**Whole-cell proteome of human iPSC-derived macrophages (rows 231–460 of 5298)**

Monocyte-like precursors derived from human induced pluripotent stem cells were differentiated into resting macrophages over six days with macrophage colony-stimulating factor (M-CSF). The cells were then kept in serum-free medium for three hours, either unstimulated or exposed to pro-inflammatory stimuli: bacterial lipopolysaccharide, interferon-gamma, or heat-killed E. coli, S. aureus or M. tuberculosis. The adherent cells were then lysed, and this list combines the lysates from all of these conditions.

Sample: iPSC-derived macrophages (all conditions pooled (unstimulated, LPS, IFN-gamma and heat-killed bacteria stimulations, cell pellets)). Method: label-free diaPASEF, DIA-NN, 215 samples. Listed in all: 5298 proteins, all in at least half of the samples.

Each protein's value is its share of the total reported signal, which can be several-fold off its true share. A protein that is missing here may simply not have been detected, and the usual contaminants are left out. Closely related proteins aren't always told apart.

{"Gene name": "RPL30", "Protein name": "Large ribosomal subunit protein eL30", "Amount (ppm)": 770, "Found in": "215/215"}
{"Gene name": "IL1B", "Protein name": "Interleukin-1 beta", "Amount (ppm)": 770, "Found in": "215/215"}
{"Gene name": "PRDX5", "Protein name": "Peroxiredoxin-5, mitochondrial", "Amount (ppm)": 760, "Found in": "215/215"}
{"Gene name": "PRDX6", "Protein name": "Peroxiredoxin-6", "Amount (ppm)": 760, "Found in": "215/215"}
{"Gene name": "TUFM", "Protein name": "Elongation factor Tu, mitochondrial", "Amount (ppm)": 760, "Found in": "215/215"}
{"Gene name": "RAC2", "Protein name": "Ras-related C3 botulinum toxin substrate 2", "Amount (ppm)": 760, "Found in": "215/215"}
{"Gene name": "RPL7A", "Protein name": "Large ribosomal subunit protein eL8", "Amount (ppm)": 750, "Found in": "215/215"}
{"Gene name": "RPL35A", "Protein name": "Large ribosomal subunit protein eL33", "Amount (ppm)": 750, "Found in": "191/215"}
{"Gene name": "BSG", "Protein name": "Basigin", "Amount (ppm)": 750, "Found in": "215/215"}
{"Gene name": "DDX39B", "Protein name": "Spliceosome RNA helicase DDX39B", "Amount (ppm)": 750, "Found in": "215/215"}
{"Gene name": "RP2", "Protein name": "Protein XRP2", "Amount (ppm)": 740, "Found in": "215/215"}
{"Gene name": "ANXA4", "Protein name": "Annexin A4", "Amount (ppm)": 740, "Found in": "215/215"}
{"Gene name": "ITGB2", "Protein name": "Integrin beta-2", "Amount (ppm)": 740, "Found in": "215/215"}
{"Gene name": "VDAC2", "Protein name": "Non-selective voltage-gated ion channel VDAC2", "Amount (ppm)": 740, "Found in": "215/215"}
{"Gene name": "RPS4X", "Protein name": "Small ribosomal subunit protein eS4, X isoform", "Amount (ppm)": 740, "Found in": "215/215"}
{"Gene name": "RAB14", "Protein name": "Ras-related protein Rab-14", "Amount (ppm)": 730, "Found in": "215/215"}
{"Gene name": "RPL22", "Protein name": "Large ribosomal subunit protein eL22", "Amount (ppm)": 730, "Found in": "215/215"}
{"Gene name": "MAN2B1", "Protein name": "Lysosomal alpha-mannosidase", "Amount (ppm)": 720, "Found in": "215/215"}
{"Gene name": "GSTP1", "Protein name": "Glutathione S-transferase P", "Amount (ppm)": 720, "Found in": "215/215"}
{"Gene name": "MRC1", "Protein name": "Macrophage mannose receptor 1", "Amount (ppm)": 720, "Found in": "215/215"}
{"Gene name": "AKR1A1", "Protein name": "Aldo-keto reductase family 1 member A1", "Amount (ppm)": 720, "Found in": "215/215"}
{"Gene name": "ARF1", "Protein name": "ADP-ribosylation factor 1", "Amount (ppm)": 710, "Found in": "215/215"}
{"Gene name": "HPGDS", "Protein name": "Hematopoietic prostaglandin D synthase", "Amount (ppm)": 710, "Found in": "215/215"}
{"Gene name": "RPL23", "Protein name": "Large ribosomal subunit protein uL14", "Amount (ppm)": 710, "Found in": "215/215"}
{"Gene name": "RACK1", "Protein name": "Small ribosomal subunit protein RACK1", "Amount (ppm)": 710, "Found in": "215/215"}
{"Gene name": "SAR1A", "Protein name": "Small COPII coat GTPase SAR1A", "Amount (ppm)": 710, "Found in": "215/215"}
{"Gene name": "RPS2", "Protein name": "Small ribosomal subunit protein uS5", "Amount (ppm)": 700, "Found in": "215/215"}
{"Gene name": "NCL", "Protein name": "Nucleolin", "Amount (ppm)": 700, "Found in": "215/215"}
{"Gene name": "BCAP31", "Protein name": "B-cell receptor-associated protein 31", "Amount (ppm)": 700, "Found in": "215/215"}
{"Gene name": "CORO1B", "Protein name": "Coronin-1B", "Amount (ppm)": 700, "Found in": "215/215"}
{"Gene name": "UGP2", "Protein name": "UTP--glucose-1-phosphate uridylyltransferase", "Amount (ppm)": 700, "Found in": "215/215"}
{"Gene name": "EEF1D", "Protein name": "Elongation factor 1-delta", "Amount (ppm)": 700, "Found in": "215/215"}
{"Gene name": "PEBP1", "Protein name": "Phosphatidylethanolamine-binding protein 1", "Amount (ppm)": 700, "Found in": "215/215"}
{"Gene name": "AP2A2", "Protein name": "AP-2 complex subunit alpha-2", "Amount (ppm)": 690, "Found in": "215/215"}
{"Gene name": "SLC25A24", "Protein name": "Mitochondrial adenyl nucleotide antiporter SLC25A24", "Amount (ppm)": 690, "Found in": "215/215"}
{"Gene name": "CTSA", "Protein name": "Lysosomal protective protein", "Amount (ppm)": 690, "Found in": "215/215"}
{"Gene name": "RPL4", "Protein name": "Large ribosomal subunit protein uL4", "Amount (ppm)": 690, "Found in": "215/215"}
{"Gene name": "HCLS1", "Protein name": "Hematopoietic lineage cell-specific protein", "Amount (ppm)": 690, "Found in": "215/215"}
{"Gene name": "SERPINB1", "Protein name": "Leukocyte elastase inhibitor", "Amount (ppm)": 690, "Found in": "215/215"}
{"Gene name": "RPS21", "Protein name": "Small ribosomal subunit protein eS21", "Amount (ppm)": 690, "Found in": "210/215"}
{"Gene name": "RPLP2", "Protein name": "Large ribosomal subunit protein P2", "Amount (ppm)": 680, "Found in": "215/215"}
{"Gene name": "CXCL10", "Protein name": "C-X-C motif chemokine 10", "Amount (ppm)": 680, "Found in": "154/215"}
{"Gene name": "RPS14", "Protein name": "Small ribosomal subunit protein uS11", "Amount (ppm)": 670, "Found in": "215/215"}
{"Gene name": "NCF2", "Protein name": "Neutrophil cytosol factor 2", "Amount (ppm)": 670, "Found in": "215/215"}
{"Gene name": "ACAT1", "Protein name": "Acetyl-CoA acetyltransferase, mitochondrial", "Amount (ppm)": 670, "Found in": "215/215"}
{"Gene name": "COPB1", "Protein name": "Coatomer subunit beta", "Amount (ppm)": 670, "Found in": "215/215"}
{"Gene name": "PTGES3", "Protein name": "Prostaglandin E synthase 3", "Amount (ppm)": 670, "Found in": "215/215"}
{"Gene name": "HNMT", "Protein name": "Histamine N-methyltransferase", "Amount (ppm)": 670, "Found in": "215/215"}
{"Gene name": "GNB2", "Protein name": "Guanine nucleotide-binding protein G(I)/G(S)/G(T) subunit beta-2", "Amount (ppm)": 670, "Found in": "215/215"}
{"Gene name": "RPS15A", "Protein name": "Small ribosomal subunit protein uS8", "Amount (ppm)": 670, "Found in": "215/215"}
{"Gene name": "HNRNPA3", "Protein name": "Heterogeneous nuclear ribonucleoprotein A3", "Amount (ppm)": 670, "Found in": "215/215"}
{"Gene name": "SYNCRIP", "Protein name": "Heterogeneous nuclear ribonucleoprotein Q", "Amount (ppm)": 670, "Found in": "215/215"}
{"Gene name": "ATP1A1", "Protein name": "Sodium/potassium-transporting ATPase subunit alpha-1", "Amount (ppm)": 660, "Found in": "215/215"}
{"Gene name": "SUB1", "Protein name": "Activated RNA polymerase II transcriptional coactivator p15", "Amount (ppm)": 660, "Found in": "215/215"}
{"Gene name": "LMNA", "Protein name": "Prelamin-A/C", "Amount (ppm)": 660, "Found in": "215/215"}
{"Gene name": "CS", "Protein name": "Citrate synthase, mitochondrial", "Amount (ppm)": 660, "Found in": "215/215"}
{"Gene name": "RPSA", "Protein name": "Small ribosomal subunit protein uS2", "Amount (ppm)": 660, "Found in": "215/215"}
{"Gene name": "CCT6B", "Protein name": "T-complex protein 1 subunit zeta-2", "Amount (ppm)": 660, "Found in": "215/215"}
{"Gene name": "ILF3", "Protein name": "Interleukin enhancer-binding factor 3", "Amount (ppm)": 650, "Found in": "215/215"}
{"Gene name": "BLVRB", "Protein name": "Flavin reductase (NADPH)", "Amount (ppm)": 650, "Found in": "215/215"}
{"Gene name": "PRDX3", "Protein name": "Thioredoxin-dependent peroxide reductase, mitochondrial", "Amount (ppm)": 650, "Found in": "215/215"}
{"Gene name": "NAGK", "Protein name": "N-acetyl-D-glucosamine kinase", "Amount (ppm)": 650, "Found in": "215/215"}
{"Gene name": "RPS23", "Protein name": "Small ribosomal subunit protein uS12", "Amount (ppm)": 640, "Found in": "215/215"}
{"Gene name": "DAB2", "Protein name": "Disabled homolog 2", "Amount (ppm)": 640, "Found in": "215/215"}
{"Gene name": "ARPC2", "Protein name": "Actin-related protein 2/3 complex subunit 2", "Amount (ppm)": 640, "Found in": "215/215"}
{"Gene name": "ACTN1", "Protein name": "Alpha-actinin-1", "Amount (ppm)": 640, "Found in": "215/215"}
{"Gene name": "RPLP0", "Protein name": "Large ribosomal subunit protein uL10", "Amount (ppm)": 640, "Found in": "215/215"}
{"Gene name": "EEF1G", "Protein name": "Elongation factor 1-gamma", "Amount (ppm)": 640, "Found in": "215/215"}
{"Gene name": "GALM", "Protein name": "Galactose mutarotase", "Amount (ppm)": 630, "Found in": "215/215"}
{"Gene name": "SNX3", "Protein name": "Sorting nexin-3", "Amount (ppm)": 630, "Found in": "215/215"}
{"Gene name": "HSD17B4", "Protein name": "Peroxisomal multifunctional enzyme type 2", "Amount (ppm)": 630, "Found in": "215/215"}
{"Gene name": "EZR", "Protein name": "Ezrin", "Amount (ppm)": 630, "Found in": "215/215"}
{"Gene name": "GOT2", "Protein name": "Aspartate aminotransferase, mitochondrial", "Amount (ppm)": 630, "Found in": "215/215"}
{"Gene name": "RPL13", "Protein name": "Large ribosomal subunit protein eL13", "Amount (ppm)": 630, "Found in": "215/215"}
{"Gene name": "S100A11", "Protein name": "Protein S100-A11", "Amount (ppm)": 630, "Found in": "215/215"}
{"Gene name": "RPL9", "Protein name": "Large ribosomal subunit protein uL6", "Amount (ppm)": 620, "Found in": "215/215"}
{"Gene name": "GLOD4", "Protein name": "Glyoxalase domain-containing protein 4", "Amount (ppm)": 620, "Found in": "215/215"}
{"Gene name": "VPS4B", "Protein name": "Vacuolar protein sorting-associated protein 4B", "Amount (ppm)": 620, "Found in": "215/215"}
{"Gene name": "MX1", "Protein name": "Interferon-induced GTP-binding protein Mx1", "Amount (ppm)": 620, "Found in": "215/215"}
{"Gene name": "TUBB2A", "Protein name": "Tubulin beta-2A chain", "Amount (ppm)": 620, "Found in": "215/215"}
{"Gene name": "GLUD1", "Protein name": "Glutamate dehydrogenase 1, mitochondrial", "Amount (ppm)": 610, "Found in": "215/215"}
{"Gene name": "GLB1", "Protein name": "Beta-galactosidase", "Amount (ppm)": 610, "Found in": "215/215"}
{"Gene name": "ATP1B1", "Protein name": "Sodium/potassium-transporting ATPase subunit beta-1", "Amount (ppm)": 610, "Found in": "215/215"}
{"Gene name": "STX12", "Protein name": "Syntaxin-12", "Amount (ppm)": 610, "Found in": "215/215"}
{"Gene name": "VPS26A", "Protein name": "Vacuolar protein sorting-associated protein 26A", "Amount (ppm)": 610, "Found in": "215/215"}
{"Gene name": "VAPA", "Protein name": "Vesicle-associated membrane protein-associated protein A", "Amount (ppm)": 600, "Found in": "215/215"}
{"Gene name": "PPP1CA", "Protein name": "Serine/threonine-protein phosphatase PP1-alpha catalytic subunit", "Amount (ppm)": 600, "Found in": "215/215"}
{"Gene name": "AHCY", "Protein name": "Adenosylhomocysteinase", "Amount (ppm)": 600, "Found in": "215/215"}
{"Gene name": "ATP6V1A", "Protein name": "V-type proton ATPase catalytic subunit A", "Amount (ppm)": 600, "Found in": "215/215"}
{"Gene name": "DNM2", "Protein name": "Dynamin-2", "Amount (ppm)": 600, "Found in": "215/215"}
{"Gene name": "GANAB", "Protein name": "Neutral alpha-glucosidase AB", "Amount (ppm)": 590, "Found in": "215/215"}
{"Gene name": "ACADM", "Protein name": "Medium-chain specific acyl-CoA dehydrogenase, mitochondrial", "Amount (ppm)": 590, "Found in": "215/215"}
{"Gene name": "GNB1", "Protein name": "Guanine nucleotide-binding protein G(I)/G(S)/G(T) subunit beta-1", "Amount (ppm)": 590, "Found in": "215/215"}
{"Gene name": "ATP6V1G1", "Protein name": "V-type proton ATPase subunit G 1", "Amount (ppm)": 590, "Found in": "215/215"}
{"Gene name": "CALU", "Protein name": "Calumenin", "Amount (ppm)": 580, "Found in": "215/215"}
{"Gene name": "LRP1", "Protein name": "Prolow-density lipoprotein receptor-related protein 1", "Amount (ppm)": 580, "Found in": "215/215"}
{"Gene name": "UBA1", "Protein name": "Ubiquitin-like modifier-activating enzyme 1", "Amount (ppm)": 580, "Found in": "215/215"}
{"Gene name": "KPNB1", "Protein name": "Importin subunit beta-1", "Amount (ppm)": 580, "Found in": "215/215"}
{"Gene name": "EEF1B2", "Protein name": "Elongation factor 1-beta", "Amount (ppm)": 580, "Found in": "215/215"}
{"Gene name": "SRSF6", "Protein name": "Serine/arginine-rich splicing factor 6", "Amount (ppm)": 580, "Found in": "214/215"}
{"Gene name": "GIMAP4", "Protein name": "GTPase IMAP family member 4", "Amount (ppm)": 580, "Found in": "215/215"}
{"Gene name": "TYMP", "Protein name": "Thymidine phosphorylase", "Amount (ppm)": 580, "Found in": "215/215"}
{"Gene name": "AIF1", "Protein name": "Allograft inflammatory factor 1", "Amount (ppm)": 580, "Found in": "215/215"}
{"Gene name": "ARHGAP17", "Protein name": "Rho GTPase-activating protein 17", "Amount (ppm)": 580, "Found in": "215/215"}
{"Gene name": "LAMTOR1", "Protein name": "Ragulator complex protein LAMTOR1", "Amount (ppm)": 580, "Found in": "215/215"}
{"Gene name": "HM13", "Protein name": "Signal peptide peptidase", "Amount (ppm)": 580, "Found in": "215/215"}
{"Gene name": "COPA", "Protein name": "Coatomer subunit alpha", "Amount (ppm)": 570, "Found in": "215/215"}
{"Gene name": "ATP5F1C", "Protein name": "ATP synthase F(1) complex subunit gamma, mitochondrial", "Amount (ppm)": 560, "Found in": "215/215"}
{"Gene name": "SFPQ", "Protein name": "Splicing factor, proline- and glutamine-rich", "Amount (ppm)": 560, "Found in": "215/215"}
{"Gene name": "ACO2", "Protein name": "Aconitate hydratase, mitochondrial", "Amount (ppm)": 560, "Found in": "215/215"}
{"Gene name": "SCP2", "Protein name": "Sterol carrier protein 2", "Amount (ppm)": 560, "Found in": "215/215"}
{"Gene name": "IGF2BP3", "Protein name": "Insulin-like growth factor 2 mRNA-binding protein 3", "Amount (ppm)": 560, "Found in": "215/215"}
{"Gene name": "EIF4H", "Protein name": "Eukaryotic translation initiation factor 4H", "Amount (ppm)": 560, "Found in": "215/215"}
{"Gene name": "NDUFS1", "Protein name": "NADH-ubiquinone oxidoreductase 75 kDa subunit, mitochondrial", "Amount (ppm)": 560, "Found in": "215/215"}
{"Gene name": "TCP1", "Protein name": "T-complex protein 1 subunit alpha", "Amount (ppm)": 550, "Found in": "215/215"}
{"Gene name": "CSTB", "Protein name": "Cystatin-B", "Amount (ppm)": 550, "Found in": "215/215"}
{"Gene name": "TGM2", "Protein name": "Protein-glutamine gamma-glutamyltransferase 2", "Amount (ppm)": 550, "Found in": "215/215"}
{"Gene name": "APEX1", "Protein name": "DNA repair nuclease/redox regulator APEX1", "Amount (ppm)": 550, "Found in": "215/215"}
{"Gene name": "RAP2B", "Protein name": "Ras-related protein Rap-2b", "Amount (ppm)": 540, "Found in": "215/215"}
{"Gene name": "TPM2", "Protein name": "Tropomyosin beta chain", "Amount (ppm)": 540, "Found in": "180/215"}
{"Gene name": "RPS9", "Protein name": "Small ribosomal subunit protein uS4", "Amount (ppm)": 540, "Found in": "215/215"}
{"Gene name": "ARL8B", "Protein name": "ADP-ribosylation factor-like protein 8B", "Amount (ppm)": 540, "Found in": "215/215"}
{"Gene name": "CCT3", "Protein name": "T-complex protein 1 subunit gamma", "Amount (ppm)": 530, "Found in": "215/215"}
{"Gene name": "LGMN", "Protein name": "Legumain", "Amount (ppm)": 530, "Found in": "215/215"}
{"Gene name": "ETFB", "Protein name": "Electron transfer flavoprotein subunit beta", "Amount (ppm)": 530, "Found in": "215/215"}
{"Gene name": "VPS35", "Protein name": "Vacuolar protein sorting-associated protein 35", "Amount (ppm)": 530, "Found in": "215/215"}
{"Gene name": "AP1B1", "Protein name": "AP-1 complex subunit beta-1", "Amount (ppm)": 530, "Found in": "215/215"}
{"Gene name": "GSR", "Protein name": "Glutathione reductase, mitochondrial", "Amount (ppm)": 530, "Found in": "215/215"}
{"Gene name": "RHOG", "Protein name": "Rho-related GTP-binding protein RhoG", "Amount (ppm)": 530, "Found in": "215/215"}
{"Gene name": "AP2S1", "Protein name": "AP-2 complex subunit sigma", "Amount (ppm)": 530, "Found in": "215/215"}
{"Gene name": "UFM1", "Protein name": "Ubiquitin-fold modifier 1", "Amount (ppm)": 530, "Found in": "215/215"}
{"Gene name": "CCT8", "Protein name": "T-complex protein 1 subunit theta", "Amount (ppm)": 530, "Found in": "215/215"}
{"Gene name": "LIPA", "Protein name": "Lysosomal acid lipase/cholesteryl ester hydrolase", "Amount (ppm)": 520, "Found in": "215/215"}
{"Gene name": "PSMA7", "Protein name": "Proteasome subunit alpha type-7", "Amount (ppm)": 520, "Found in": "215/215"}
{"Gene name": "CSRP1", "Protein name": "Cysteine and glycine-rich protein 1", "Amount (ppm)": 520, "Found in": "215/215"}
{"Gene name": "HADH", "Protein name": "Hydroxyacyl-coenzyme A dehydrogenase, mitochondrial", "Amount (ppm)": 520, "Found in": "215/215"}
{"Gene name": "FAH", "Protein name": "Fumarylacetoacetase", "Amount (ppm)": 520, "Found in": "215/215"}
{"Gene name": "LSP1", "Protein name": "Lymphocyte-specific protein 1", "Amount (ppm)": 510, "Found in": "215/215"}
{"Gene name": "RPN1", "Protein name": "Dolichyl-diphosphooligosaccharide--protein glycosyltransferase subunit 1", "Amount (ppm)": 510, "Found in": "215/215"}
{"Gene name": "HNRNPF", "Protein name": "Heterogeneous nuclear ribonucleoprotein F", "Amount (ppm)": 510, "Found in": "215/215"}
{"Gene name": "RPL5", "Protein name": "Large ribosomal subunit protein uL18", "Amount (ppm)": 510, "Found in": "215/215"}
{"Gene name": "AK2", "Protein name": "Adenylate kinase 2, mitochondrial", "Amount (ppm)": 510, "Found in": "215/215"}
{"Gene name": "RPL38", "Protein name": "Large ribosomal subunit protein eL38", "Amount (ppm)": 510, "Found in": "215/215"}
{"Gene name": "NAGA", "Protein name": "Alpha-N-acetylgalactosaminidase", "Amount (ppm)": 510, "Found in": "215/215"}
{"Gene name": "DPYSL2", "Protein name": "Dihydropyrimidinase-related protein 2", "Amount (ppm)": 510, "Found in": "215/215"}
{"Gene name": "HNRNPDL", "Protein name": "Heterogeneous nuclear ribonucleoprotein D-like", "Amount (ppm)": 500, "Found in": "215/215"}
{"Gene name": "PPP2CA", "Protein name": "Serine/threonine-protein phosphatase 2A catalytic subunit alpha isoform", "Amount (ppm)": 500, "Found in": "215/215"}
{"Gene name": "ETHE1", "Protein name": "Persulfide dioxygenase ETHE1, mitochondrial", "Amount (ppm)": 500, "Found in": "215/215"}
{"Gene name": "RPL10A", "Protein name": "Large ribosomal subunit protein uL1", "Amount (ppm)": 500, "Found in": "215/215"}
{"Gene name": "GATM", "Protein name": "Glycine amidinotransferase, mitochondrial", "Amount (ppm)": 500, "Found in": "215/215"}
{"Gene name": "ALOX5AP", "Protein name": "Arachidonate 5-lipoxygenase-activating protein", "Amount (ppm)": 500, "Found in": "212/215"}
{"Gene name": "SNX5", "Protein name": "Sorting nexin-5", "Amount (ppm)": 490, "Found in": "215/215"}
{"Gene name": "RPL17", "Protein name": "Large ribosomal subunit protein uL22", "Amount (ppm)": 490, "Found in": "215/215"}
{"Gene name": "TMED10", "Protein name": "Transmembrane emp24 domain-containing protein 10", "Amount (ppm)": 490, "Found in": "215/215"}
{"Gene name": "NANS", "Protein name": "N-acetylneuraminate-9-phosphate synthase", "Amount (ppm)": 490, "Found in": "215/215"}
{"Gene name": "YWHAH", "Protein name": "14-3-3 protein eta", "Amount (ppm)": 490, "Found in": "215/215"}
{"Gene name": "EHD4", "Protein name": "EH domain-containing protein 4", "Amount (ppm)": 490, "Found in": "215/215"}
{"Gene name": "PHB1", "Protein name": "Prohibitin 1", "Amount (ppm)": 480, "Found in": "215/215"}
{"Gene name": "RPS12", "Protein name": "Small ribosomal subunit protein eS12", "Amount (ppm)": 480, "Found in": "215/215"}
{"Gene name": "CDC37", "Protein name": "Hsp90 co-chaperone Cdc37", "Amount (ppm)": 480, "Found in": "215/215"}
{"Gene name": "RBMX", "Protein name": "RNA-binding motif protein, X chromosome", "Amount (ppm)": 480, "Found in": "215/215"}
{"Gene name": "RPS7", "Protein name": "Small ribosomal subunit protein eS7", "Amount (ppm)": 480, "Found in": "215/215"}
{"Gene name": "PCK2", "Protein name": "Phosphoenolpyruvate carboxykinase [GTP], mitochondrial", "Amount (ppm)": 480, "Found in": "215/215"}
{"Gene name": "ICAM1", "Protein name": "Intercellular adhesion molecule 1", "Amount (ppm)": 480, "Found in": "215/215"}
{"Gene name": "PEPD", "Protein name": "Xaa-Pro dipeptidase", "Amount (ppm)": 470, "Found in": "215/215"}
{"Gene name": "XPNPEP3", "Protein name": "Xaa-Pro aminopeptidase 3", "Amount (ppm)": 470, "Found in": "215/215"}
{"Gene name": "ACLY", "Protein name": "ATP-citrate synthase", "Amount (ppm)": 470, "Found in": "215/215"}
{"Gene name": "MYDGF", "Protein name": "Myeloid-derived growth factor", "Amount (ppm)": 470, "Found in": "215/215"}
{"Gene name": "ATP6V1B2", "Protein name": "V-type proton ATPase subunit B, brain isoform", "Amount (ppm)": 470, "Found in": "215/215"}
{"Gene name": "NCF1", "Protein name": "Neutrophil cytosol factor 1", "Amount (ppm)": 470, "Found in": "215/215"}
{"Gene name": "S100A9", "Protein name": "Protein S100-A9", "Amount (ppm)": 470, "Found in": "215/215"}
{"Gene name": "MAP4", "Protein name": "Microtubule-associated protein 4", "Amount (ppm)": 470, "Found in": "215/215"}
{"Gene name": "ATP5PD", "Protein name": "ATP synthase peripheral stalk subunit d, mitochondrial", "Amount (ppm)": 460, "Found in": "215/215"}
{"Gene name": "CYFIP1", "Protein name": "Cytoplasmic FMR1-interacting protein 1", "Amount (ppm)": 460, "Found in": "215/215"}
{"Gene name": "COLGALT1", "Protein name": "Procollagen galactosyltransferase 1", "Amount (ppm)": 460, "Found in": "215/215"}
{"Gene name": "RPS20", "Protein name": "Small ribosomal subunit protein uS10", "Amount (ppm)": 460, "Found in": "215/215"}
{"Gene name": "HSPB1", "Protein name": "Heat shock protein beta-1", "Amount (ppm)": 460, "Found in": "215/215"}
{"Gene name": "C1QC", "Protein name": "Complement C1q subcomponent subunit C", "Amount (ppm)": 460, "Found in": "215/215"}
{"Gene name": "DBI", "Protein name": "Acyl-CoA-binding protein", "Amount (ppm)": 450, "Found in": "210/215"}
{"Gene name": "EIF4G1", "Protein name": "Eukaryotic translation initiation factor 4 gamma 1", "Amount (ppm)": 450, "Found in": "215/215"}
{"Gene name": "FABP3", "Protein name": "Fatty acid-binding protein, heart", "Amount (ppm)": 450, "Found in": "215/215"}
{"Gene name": "CYCS", "Protein name": "Cytochrome c", "Amount (ppm)": 450, "Found in": "215/215"}
{"Gene name": "SAFB", "Protein name": "Scaffold attachment factor B1", "Amount (ppm)": 450, "Found in": "215/215"}
{"Gene name": "TMEM109", "Protein name": "Voltage-gated monoatomic cation channel TMEM109", "Amount (ppm)": 450, "Found in": "215/215"}
{"Gene name": "RNH1", "Protein name": "Ribonuclease inhibitor", "Amount (ppm)": 450, "Found in": "215/215"}
{"Gene name": "SEPTIN7", "Protein name": "Septin-7", "Amount (ppm)": 450, "Found in": "215/215"}
{"Gene name": "HSPA4", "Protein name": "Heat shock 70 kDa protein 4", "Amount (ppm)": 450, "Found in": "215/215"}
{"Gene name": "PDXK", "Protein name": "Pyridoxal kinase", "Amount (ppm)": 440, "Found in": "215/215"}
{"Gene name": "BLVRA", "Protein name": "Biliverdin reductase A", "Amount (ppm)": 440, "Found in": "215/215"}
{"Gene name": "CAPZA2", "Protein name": "F-actin-capping protein subunit alpha-2", "Amount (ppm)": 440, "Found in": "215/215"}
{"Gene name": "GAA", "Protein name": "Lysosomal alpha-glucosidase", "Amount (ppm)": 440, "Found in": "215/215"}
{"Gene name": "CMPK1", "Protein name": "UMP-CMP kinase", "Amount (ppm)": 440, "Found in": "215/215"}
{"Gene name": "TXNDC17", "Protein name": "Thioredoxin domain-containing protein 17", "Amount (ppm)": 440, "Found in": "215/215"}
{"Gene name": "UBE2N", "Protein name": "Ubiquitin-conjugating enzyme E2 N", "Amount (ppm)": 440, "Found in": "215/215"}
{"Gene name": "LYN", "Protein name": "Tyrosine-protein kinase Lyn", "Amount (ppm)": 440, "Found in": "215/215"}
{"Gene name": "NAP1L1", "Protein name": "Nucleosome assembly protein 1-like 1", "Amount (ppm)": 440, "Found in": "215/215"}
{"Gene name": "RPL15", "Protein name": "Large ribosomal subunit protein eL15", "Amount (ppm)": 440, "Found in": "215/215"}
{"Gene name": "RPS24", "Protein name": "Small ribosomal subunit protein eS24", "Amount (ppm)": 440, "Found in": "215/215"}
{"Gene name": "AIFM1", "Protein name": "Apoptosis-inducing factor 1, mitochondrial", "Amount (ppm)": 440, "Found in": "215/215"}
{"Gene name": "HLA-B", "Protein name": "HLA class I histocompatibility antigen, B alpha chain", "Amount (ppm)": 430, "Found in": "161/215"}
{"Gene name": "PSMA6", "Protein name": "Proteasome subunit alpha type-6", "Amount (ppm)": 430, "Found in": "215/215"}
{"Gene name": "ETF1", "Protein name": "Eukaryotic peptide chain release factor subunit 1", "Amount (ppm)": 430, "Found in": "215/215"}
{"Gene name": "EIF3CL/EIF3C", "Protein name": "Eukaryotic translation initiation factor 3 subunit C-like protein", "Amount (ppm)": 430, "Found in": "215/215"}
{"Gene name": "SFXN3", "Protein name": "Sideroflexin-3", "Amount (ppm)": 430, "Found in": "215/215"}
{"Gene name": "SEPTIN9", "Protein name": "Septin-9", "Amount (ppm)": 430, "Found in": "215/215"}
{"Gene name": "DECR1", "Protein name": "2,4-dienoyl-CoA reductase [(3E)-enoyl-CoA-producing], mitochondrial", "Amount (ppm)": 430, "Found in": "215/215"}
{"Gene name": "RPS10", "Protein name": "Small ribosomal subunit protein eS10", "Amount (ppm)": 430, "Found in": "215/215"}
{"Gene name": "ANP32A", "Protein name": "Acidic leucine-rich nuclear phosphoprotein 32 family member A", "Amount (ppm)": 420, "Found in": "215/215"}
{"Gene name": "IMMT", "Protein name": "MICOS complex subunit MIC60", "Amount (ppm)": 420, "Found in": "215/215"}
{"Gene name": "PSMC2", "Protein name": "26S proteasome regulatory subunit 7", "Amount (ppm)": 420, "Found in": "215/215"}
{"Gene name": "PHB2", "Protein name": "Prohibitin-2", "Amount (ppm)": 420, "Found in": "215/215"}
{"Gene name": "PRDX2", "Protein name": "Peroxiredoxin-2", "Amount (ppm)": 420, "Found in": "215/215"}
{"Gene name": "CYP2D7", "Protein name": "Cytochrome P450 2D7", "Amount (ppm)": 420, "Found in": "176/215"}
{"Gene name": "PRKCSH", "Protein name": "Glucosidase 2 subunit beta", "Amount (ppm)": 420, "Found in": "215/215"}
{"Gene name": "EFHD2", "Protein name": "EF-hand domain-containing protein D2", "Amount (ppm)": 420, "Found in": "215/215"}
{"Gene name": "TMPO", "Protein name": "Lamina-associated polypeptide 2, isoform alpha", "Amount (ppm)": 420, "Found in": "215/215"}
{"Gene name": "RPL24", "Protein name": "Large ribosomal subunit protein eL24", "Amount (ppm)": 420, "Found in": "215/215"}
{"Gene name": "TRIM28", "Protein name": "Transcription intermediary factor 1-beta", "Amount (ppm)": 420, "Found in": "215/215"}
{"Gene name": "SOD1", "Protein name": "Superoxide dismutase [Cu-Zn]", "Amount (ppm)": 420, "Found in": "215/215"}
{"Gene name": "TBCA", "Protein name": "Tubulin-specific chaperone A", "Amount (ppm)": 410, "Found in": "215/215"}
{"Gene name": "HNRNPH2", "Protein name": "Heterogeneous nuclear ribonucleoprotein H2", "Amount (ppm)": 410, "Found in": "215/215"}
{"Gene name": "PARK7", "Protein name": "Parkinson disease protein 7", "Amount (ppm)": 410, "Found in": "215/215"}
{"Gene name": "RPL3", "Protein name": "Large ribosomal subunit protein uL3", "Amount (ppm)": 410, "Found in": "215/215"}
{"Gene name": "ATP6V0A1", "Protein name": "V-type proton ATPase 116 kDa subunit a 1", "Amount (ppm)": 410, "Found in": "215/215"}
{"Gene name": "INPP5D", "Protein name": "Phosphatidylinositol 3,4,5-trisphosphate 5-phosphatase 1", "Amount (ppm)": 410, "Found in": "215/215"}
{"Gene name": "ETFA", "Protein name": "Electron transfer flavoprotein subunit alpha, mitochondrial", "Amount (ppm)": 410, "Found in": "215/215"}
{"Gene name": "LMNB1", "Protein name": "Lamin-B1", "Amount (ppm)": 410, "Found in": "215/215"}
{"Gene name": "NPL", "Protein name": "N-acetylneuraminate lyase", "Amount (ppm)": 400, "Found in": "215/215"}
{"Gene name": "RPL13A", "Protein name": "Large ribosomal subunit protein uL13", "Amount (ppm)": 400, "Found in": "215/215"}
{"Gene name": "GLO1", "Protein name": "Lactoylglutathione lyase", "Amount (ppm)": 400, "Found in": "215/215"}